# Danio rerio Cleavage and polyadenylation specificity factor subunit 5 (nudt21)

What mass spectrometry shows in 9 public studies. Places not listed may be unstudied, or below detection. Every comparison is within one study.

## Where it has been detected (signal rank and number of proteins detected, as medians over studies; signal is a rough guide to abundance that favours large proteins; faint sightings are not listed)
* embryo [no. 590 of 7700 (1 study)]
* endothelial cells [no. 670 of 2000 (1 study)]
* liver [no. 1200 of 5200 (1 study)]
* larva [no. 1300 of 6000 (1 study)]
* larval trunk [no. 1400 of 5700 (1 study)]
* eye [no. 1100 of 2700 (1 study)]
* atrium [no. 2600 of 5300 (1 study)]
* ventricle [no. 2600 of 5000 (1 study)]
* sperm [no. 2600 of 4700 (1 study)]
* PAC2 cells [no. 3100 of 6400 (1 study)]

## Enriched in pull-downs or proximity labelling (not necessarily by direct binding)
* AHA-labeled (4 mM, 48 h) vs unlabeled control — BONCAT (DBCO-agarose click) pull-downs from whole zebrafish larvae — 5.2-fold (n=3)